# Rhizobium favelukesii prfA Peptide chain release factor 1 [W6REX5]

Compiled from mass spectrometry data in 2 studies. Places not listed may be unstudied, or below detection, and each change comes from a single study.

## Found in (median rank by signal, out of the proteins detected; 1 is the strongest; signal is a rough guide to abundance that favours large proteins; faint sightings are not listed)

* cultured cells [rank 670 of 3300 (1 study)]

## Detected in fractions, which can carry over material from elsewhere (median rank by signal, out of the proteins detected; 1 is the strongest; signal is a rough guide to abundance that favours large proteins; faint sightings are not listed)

* cultured cells, cytosol [rank 490 of 1800 (1 study)]
* cultured cells, membranes [rank 680 of 2800 (1 study)]